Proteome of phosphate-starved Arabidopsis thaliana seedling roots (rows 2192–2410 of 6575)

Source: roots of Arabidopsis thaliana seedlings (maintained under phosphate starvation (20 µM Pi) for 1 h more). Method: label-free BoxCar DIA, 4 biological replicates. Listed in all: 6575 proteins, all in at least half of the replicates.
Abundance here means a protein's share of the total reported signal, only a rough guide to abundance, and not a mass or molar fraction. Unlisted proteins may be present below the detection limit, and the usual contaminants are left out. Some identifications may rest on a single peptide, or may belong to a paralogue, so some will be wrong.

gene name,accession,description,share (ppm),detected in
UGT72E2,Q9LVR1,UDP-glycosyltransferase 72E2,62,4/4
AVPL1,Q56ZN6,Pyrophosphate-energized membrane proton pump 2,62,4/4
RABD2A,P28188,Ras-related protein RABD2a,62,4/4
At4g10050,AT4G10050,Protein phosphatase methylesterase 1,62,4/4
AT3G22950.1,AT3G22950.1,,62,4/4
At2g01630,Q9ZU91,"Glucan endo-1,3-beta-glucosidase 3",62,4/4
HP30-2,Q9FLT9,Chloroplastic import inner membrane translocase subunit HP30-2,62,4/4
HAT,Q9M2N5,Zinc finger BED domain-containing protein DAYSLEEPER,62,4/4
RABC1,O23657,Ras-related protein RABC1,62,4/4
At1g66250,Q9C7U5,"Glucan endo-1,3-beta-glucosidase 2",62,4/4
At4g22517,AT4G22517,Bifunctional inhibitor/lipid-transfer protein/seed storage 2S albumin superfamily protein,62,4/4
RBL18,Q8RXQ2,Rhomboid-like protein 18,62,4/4
DGAT2,Q9ASU1,Diacylglycerol O-acyltransferase 2,62,4/4
PA200,F4JC97,Proteasome activator subunit 4,62,4/4
At3g22520,AT3G22520,DUF7081 domain-containing protein,62,4/4
ENODL2,Q9T076,Early nodulin-like protein 2,62,4/4
ADG2,P55229,"Glucose-1-phosphate adenylyltransferase large subunit 1, chloroplastic",62,4/4
At2g20760,Q9SKU1,Clathrin light chain 1,61,4/4
LOG8,Q84MC2,Cytokinin riboside 5'-monophosphate phosphoribohydrolase LOG8,61,4/4
At2g32240,AT2G32240,At2g32240/F22D22.1,61,4/4
RPS14A,Q9SIH0,Small ribosomal subunit protein uS11z,61,4/4
EULS3,Q945P1,Ricin B-like lectin EULS3,61,4/4
AT3G51610.1,AT3G51610.1,,61,4/4
VPS52,Q94KD3,Vacuolar protein sorting-associated protein 52 A,61,4/4
At3g56060,AT3G56060,Glucose-methanol-choline oxidoreductase N-terminal domain-containing protein,61,4/4
At2g18400,AT2G18400,Putative ribosomal protein L6,61,4/4
At1g52330,AT1G52330,Expressed protein,61,4/4
At1g18720,AT1G18720,At1g18720/F6A14_17,61,4/4
KIN13A,Q940B8,Kinesin-like protein KIN-13A,61,4/4
FEN1,O65251,Flap endonuclease 1,61,4/4
At3g07300,AT3G07300,Translation initiation factor eIF2B subunit beta,61,4/4
TIF3D1,P56820,Eukaryotic translation initiation factor 3 subunit D,61,4/4
AT3G61990.1,AT3G61990.1,,61,4/4
At5g10830,AT5G10830,(thale cress) hypothetical protein,61,4/4
TRI,Q9ZW16,Tropinone reductase homolog At2g29330,61,4/4
At5g53070,AT5G53070,Large ribosomal subunit protein bL9c,61,4/4
PRXIID/PRXIIC,O22711,Peroxiredoxin-2D,61,4/4
At2g25310,AT2G25310,ER membrane protein complex subunit-like protein (DUF2012),61,4/4
TUBA1,P11139,Tubulin alpha-1 chain,61,4/4
PRS4,Q680A5,Ribose-phosphate pyrophosphokinase 4,60,4/4
ABH1,Q9SIU2,Nuclear cap-binding protein subunit 1,60,4/4
ECA2,O23087,"Calcium-transporting ATPase 2, endoplasmic reticulum-type",60,4/4
At4g00670,AT4G00670,At4g00670,60,4/4
KOR,Q38890,Endoglucanase 25,60,4/4
HNL,Q9LFT6,Alpha-hydroxynitrile lyase,60,4/4
LA1,Q93ZV7,La protein 1,60,4/4
PDIL1-5,A3KPF5,Protein disulfide isomerase-like 1-5,60,4/4
TGD1,Q8L4R0,"Protein TRIGALACTOSYLDIACYLGLYCEROL 1, chloroplastic",60,4/4
CPK11,Q39016,Calcium-dependent protein kinase 11,60,4/4
STR4,Q9M158,"Rhodanese-like domain-containing protein 4, chloroplastic",60,3/4
At3g12260,Q9LHI0,NADH dehydrogenase [ubiquinone] 1 alpha subcomplex subunit 6,60,4/4
At1g65220,AT1G65220,W2 domain-containing protein,60,4/4
At1g11905,AT1G11905,Endoplasmic reticulum transmembrane protein,60,4/4
OVA9,Q8W4F3,"Glutamine--tRNA ligase, cytoplasmic",60,4/4
CAR7,Q9SSL1,Protein C2-DOMAIN ABA-RELATED 7,60,4/4
RABA2A,O04486,Ras-related protein RABA2a,60,4/4
RPL3B,Q9LRN8,Large ribosomal subunit protein uL3m,60,4/4
At3g03340,AT3G03340,Uncharacterized protein At3g03340,60,4/4
PSAL,Q9SUI4,"Photosystem I reaction center subunit XI, chloroplastic",60,4/4
At5g15270,AT5G15270,RNA-binding KH domain-containing protein,60,4/4
ACA2,O81108,"Calcium-transporting ATPase 2, plasma membrane-type",59,4/4
CAR1,Q9FHP6,Protein C2-DOMAIN ABA-RELATED 1,59,4/4
MLP329,Q9ZVF2,MLP-like protein 329,59,4/4
C50,Q8GUN6,Chaperone protein dnaJ 50,59,4/4
At5g18970,AT5G18970,(thale cress) hypothetical protein,59,4/4
PPRD2,Q9SI62,Polyprenal reductase 2,59,4/4
SAL3,Q8GY63,"Probable 3'(2'),5'-bisphosphate nucleotidase 3",59,4/4
MORF8,Q9LKA5,"Multiple organellar RNA editing factor 8, chloroplastic/mitochondrial",59,4/4
At5g61510,AT5G61510,Probable quinone oxidoreductase,59,4/4
GAPA1,P25856,"Glyceraldehyde-3-phosphate dehydrogenase GAPA1, chloroplastic",59,4/4
ACA4,O22218,"Calcium-transporting ATPase 4, plasma membrane-type",59,4/4
AGM2,Q9FYG0,Arabinogalactan O-methyltransferase 2,59,4/4
CYP71B23,Q9LTM0,Cytochrome P450 71B23,59,4/4
At1g62045,AT1G62045,Uncharacterized protein,59,4/4
At2g34970,AT2G34970,Translation initiation factor eIF2B subunit epsilon,59,4/4
CCD1,O65572,"Carotenoid 9,10(9',10')-cleavage dioxygenase 1",59,4/4
At1g29120,AT1G29120,DUF676 domain-containing protein,59,4/4
PATL4,Q94C59,Patellin-4,59,4/4
SEOA,Q93XX2,Protein SIEVE ELEMENT OCCLUSION A,59,4/4
AT1G71920.1,AT1G71920.1,,59,4/4
SCPL42,Q9FH05,Serine carboxypeptidase-like 42,59,4/4
At4g29710,AT4G29710,Alkaline-phosphatase-like family protein,59,4/4
At5g18200,Q9FK51,ADP-glucose phosphorylase,59,4/4
At4g02860,AT4G02860,Uncharacterized protein At4g02860,59,4/4
PUMY,Q84K35,Pseudouridine-5'-phosphate glycosidase,59,4/4
At4g24780,Q9C5M8,Probable pectate lyase 18,59,4/4
BAHD1,Q9FI40,BAHD acyltransferase At5g47980,59,4/4
SQD2,Q8S4F6,Sulfoquinovosyl transferase SQD2,59,4/4
CLPR2,Q9XJ36,"ATP-dependent Clp protease proteolytic subunit-related protein 2, chloroplastic",59,4/4
RPS20,Q9ASV6,Small ribosomal subunit protein bS20c,59,3/4
DHNAT1,Q9SX65,"1,4-dihydroxy-2-naphthoyl-CoA thioesterase 1",59,4/4
At4g34310,AT4G34310,Alpha/beta-Hydrolases superfamily protein,58,4/4
G6PD2,Q9FY99,"Glucose-6-phosphate 1-dehydrogenase 2, chloroplastic",58,4/4
At3g08780,AT3G08780,AT3g08780/F17O14_25,58,4/4
At4g12390,AT4G12390,(thale cress) hypothetical protein,58,4/4
At5g15610,AT5G15610,Uncharacterized protein At5g15610,58,4/4
At2g36580,AT2G36580,Pyruvate kinase,58,4/4
AT5G64670.1,AT5G64670.1,,58,4/4
RER1B,O48671,Protein RER1B,58,4/4
ABCA7,Q9STT5,ABC transporter A family member 7,58,4/4
At1g20410,AT1G20410,tRNA pseudouridine(55) synthase,58,4/4
At4g36680,Q9M065,Small ribosomal subunit protein mL103 (rPPR7),58,4/4
At1g73650,AT1G73650,Steroid 5-alpha reductase C-terminal domain-containing protein,58,4/4
FAD6,P46312,"Omega-6 fatty acid desaturase, chloroplastic",58,4/4
NDC1,Q8GXR9,"Alternative NAD(P)H-ubiquinone oxidoreductase C1, chloroplastic/mitochondrial",58,4/4
CYP26-2,F4HTT6,"Peptidyl-prolyl cis-trans isomerase CYP26-2, chloroplastic",58,4/4
4CLL7,Q9M0X9,4-coumarate--CoA ligase-like 7,58,4/4
HISN2,O82768,"Histidine biosynthesis bifunctional protein hisIE, chloroplastic",58,4/4
At5g23340,AT5G23340,(thale cress) hypothetical protein,58,4/4
DSEL,O49523,Phospholipase A1-IIgamma,58,4/4
MIK2,Q8VZG8,MDIS1-interacting receptor like kinase 2,58,4/4
At3g15290,AT3G15290,(thale cress) hypothetical protein,58,4/4
SCPL28,Q8S8K6,Serine carboxypeptidase-like 28,58,4/4
CBP60B,Q9FKL6,Calmodulin-binding protein 60 B,58,4/4
PRP3,Q9LZJ7,Proline-rich protein 3,58,4/4
HOZ,Q8LDU1,"Non-canonical heme oxygenase HOZ, chloroplastic",58,3/4
VHA-d2,Q9LHA4,V-type proton ATPase subunit d2,58,4/4
AAC3,O49447,"ADP,ATP carrier protein 3, mitochondrial",58,4/4
PP2AB1,Q38821,Serine/threonine protein phosphatase 2A 55 kDa regulatory subunit B alpha isoform,58,4/4
PROC1,P54904,Pyrroline-5-carboxylate reductase,58,4/4
4CL2,Q9S725,4-coumarate--CoA ligase 2,58,4/4
HPD,P93836,4-hydroxyphenylpyruvate dioxygenase,58,4/4
LRR-RLK,C0LGN2,Probable leucine-rich repeat receptor-like serine/threonine-protein kinase At3g14840,57,4/4
At4g31490,Q9SV20,Coatomer subunit beta-2,57,4/4
RZ1C,Q8RWN5,Glycine-rich RNA-binding protein RZ1C,57,4/4
TIM23-2,Q38820,Mitochondrial import inner membrane translocase subunit TIM23-2,57,4/4
At3g23190,AT3G23190,(thale cress) hypothetical protein,57,4/4
PDS5A,B6EUB3,Sister chromatid cohesion protein PDS5 homolog A,57,4/4
OEP24A,Q1H5C9,"Outer envelope pore protein 24A, chloroplastic",57,4/4
SBT4.14,Q9LLL8,Subtilisin-like protease SBT4.14,57,4/4
CAP1,O65902,Cyclase-associated protein 1,57,4/4
CSN6A,Q8W206,COP9 signalosome complex subunit 6a,57,4/4
At3g60440,AT3G60440,Phosphoglycerate mutase family protein,57,4/4
At5g16040,AT5G16040,At5g16040,57,4/4
GPAT9,Q8GWG0,Glycerol-3-phosphate acyltransferase 9,57,4/4
At2g45300,P05466,"3-phosphoshikimate 1-carboxyvinyltransferase, chloroplastic",57,4/4
BGAL1,Q9SCW1,Beta-galactosidase 1,57,4/4
At1g74010,AT1G74010,strictosidine synthase,57,4/4
RPL10AC,P59231,Large ribosomal subunit protein uL1x,57,4/4
OEP161,Q9ZV24,"Outer envelope pore protein 16-1, chloroplastic",57,4/4
At3g23600,AT3G23600,Dienelactone hydrolase domain-containing protein,57,4/4
CSLC6,Q9SRT3,Probable xyloglucan glycosyltransferase 6,57,4/4
PRP39-1,Q93ZR3,Pre-mRNA-processing factor 39-1,57,4/4
GCP2,Q9C5H9,Gamma-tubulin complex component 2,57,4/4
At5g10710,AT5G10710,Uncharacterized protein AT5g10710,57,4/4
SBT1.7,O65351,Subtilisin-like protease SBT1.7,57,4/4
AO1,O23349,Primary amine oxidase 1,57,4/4
AAAS,Q8GWR1,Aladin,57,4/4
MPT2,Q9M2Z8,"Mitochondrial phosphate carrier protein 2, mitochondrial",57,4/4
TPS08,O65435,Terpenoid synthase 8,57,4/4
At2g35010,O64764,"Thioredoxin O1, mitochondrial",57,4/4
VPS36,Q9FF81,Vacuolar protein sorting-associated protein 36,56,4/4
PAH2,Q9FMN2,Phosphatidate phosphatase PAH2,56,4/4
CAND7,F4JY11,Protein CANDIDATE G-PROTEIN COUPLED RECEPTOR 7,56,4/4
At2g35040,AT2G35040,MGS-like domain-containing protein,56,4/4
BDX,Q8LAR0,Protein BIIDXI,56,4/4
ADF2,Q39251,Actin-depolymerizing factor 2,56,4/4
RSZ22A,Q9SJA6,Serine/arginine-rich splicing factor RSZ22A,56,4/4
At1g28350,F4HWL4,"Tyrosine--tRNA ligase 2, cytoplasmic",56,4/4
At1g43860,AT1G43860,At1g43860,56,4/4
At5g55050,Q9FIA1,GDSL esterase/lipase At5g55050,56,4/4
LAX3,Q9CA25,Auxin transporter-like protein 3,56,4/4
At4g08960,AT4G08960,Serine/threonine-protein phosphatase 2A activator,56,4/4
MSR2,Q0WPA5,Protein MANNAN SYNTHESIS-RELATED 2,56,4/4
AAK6,Q9FJI1,Adenylate kinase isoenzyme 6 homolog,56,4/4
MSI1,O22467,Histone-binding protein MSI1,56,4/4
UP3,Q9SIP1,Stress-response A/B barrel domain-containing protein UP3,56,4/4
PRP19A,Q94BR4,Pre-mRNA-processing factor 19 homolog 1,56,4/4
UGT78D1,Q9S9P6,Flavonol-3-O-rhamnosyltransferase,56,4/4
At2g35920,F4ILR7,DExH-box ATP-dependent RNA helicase DExH1,55,4/4
SEC10a,X5JA13,Exocyst complex component SEC10a,55,4/4
TIF3C1,O49160,Eukaryotic translation initiation factor 3 subunit C,55,4/4
CuAOgamma2,Q9M2B9,Amine oxidase [copper-containing] gamma 2,55,4/4
TIF3H1,Q9C5Z2,Eukaryotic translation initiation factor 3 subunit H,55,4/4
GAUT10,Q9SKT6,Probable galacturonosyltransferase 10,55,4/4
DGK3,Q8VZG1,Diacylglycerol kinase 3,55,4/4
At1g12010,O65378,1-aminocyclopropane-1-carboxylate oxidase 3,55,4/4
CPI1,Q9M643,Cycloeucalenol cycloisomerase,55,4/4
At2g17340,Q949P3,Damage-control phosphatase At2g17340,55,4/4
FOLD4,O65271,"Bifunctional protein FolD 4, chloroplastic",55,4/4
CYC1-2,Q9FKS5,"Cytochrome c1 2, heme protein, mitochondrial",55,4/4
ABCC2,Q42093,ABC transporter C family member 2,55,4/4
SPPL3,Q4V3B8,Signal peptide peptidase-like 3,55,4/4
HSP70-2,P22954,Heat shock 70 kDa protein 2,55,4/4
GAMMACA2,Q9C6B3,"Gamma carbonic anhydrase 2, mitochondrial",55,4/4
At1g02150,Q8LPS6,Pentatricopeptide repeat-containing protein At1g02150,55,4/4
At4g29120,Q9SZE1,"Probable 3-hydroxyisobutyrate dehydrogenase-like 1, mitochondrial",55,4/4
At5g14600,AT5G14600,tRNA (adenine(58)-N(1))-methyltransferase,55,4/4
CPK9,Q38868,Calcium-dependent protein kinase 9,55,4/4
GLT1,Q9LV03,"Glutamate synthase 1 [NADH], chloroplastic",55,4/4
At1g55265,AT1G55265,Uncharacterized protein,55,4/4
JAL32,O04312,Jacalin-related lectin 32,55,4/4
LYM2,O23006,LysM domain-containing GPI-anchored protein 2,54,4/4
LSM5,Q9FKB0,Sm-like protein LSM5,54,4/4
PDX13,Q8L940,Pyridoxal 5'-phosphate synthase subunit PDX1.3,54,4/4
CALS10,Q9SJM0,Callose synthase 10,54,4/4
SAC5,Q8RW97,Phosphoinositide phosphatase SAC5,54,4/4
At4g32960,AT4G32960,BRISC and BRCA1-A complex member 1,54,4/4
PAT1,Q02166,"Anthranilate phosphoribosyltransferase, chloroplastic",54,4/4
At3g19740,AT3G19740,P-loop containing nucleoside triphosphate hydrolases superfamily protein,54,4/4
RPL22B,Q9M9W1,Large ribosomal subunit protein eL22z,54,4/4
HTH,Q9S746,Protein HOTHEAD,54,3/4
RHM2,Q9LPG6,"Trifunctional UDP-glucose 4,6-dehydratase/UDP-4-keto-6-deoxy-D-glucose 3,5-epimerase/UDP-4-keto-L-rhamnose-reductase RHM2",54,4/4
At3g15020,Q9LKA3,"Malate dehydrogenase 2, mitochondrial",54,4/4
At5g01210,AT5G01210,AT5g01210/F7J8_190,54,4/4
AOX1A,Q39219,"Ubiquinol oxidase 1a, mitochondrial",54,4/4
CPFTSY,O80842,"Cell division protein FtsY homolog, chloroplastic",54,4/4
BT1,Q9SUV1,"Adenine nucleotide transporter BT1, chloroplastic/mitochondrial",54,4/4
XPO1,Q9SMV6,Protein EXPORTIN 1A,54,4/4
At1g48460,AT1G48460,Uncharacterized protein,54,4/4
AGAL1,Q9FT97,Alpha-galactosidase 1,54,4/4
AT5G08060.1,AT5G08060.1,,54,4/4
RD21C,Q9LT78,Probable cysteine protease RD21C,54,4/4
LEC,Q9LJR2,Lectin-like protein LEC,54,4/4
PAPP5,Q84XU2,Serine/threonine-protein phosphatase 5,53,4/4
KIN14E,Q9FHN8,Kinesin-like protein KIN-14E,53,4/4
PRXIIF,Q9M7T0,"Peroxiredoxin-2F, mitochondrial",53,4/4
RANBP1A,Q9LMK7,Ran-binding protein 1 homolog a,53,4/4
At1g48570,AT1G48570,RanBP2-type domain-containing protein,53,3/4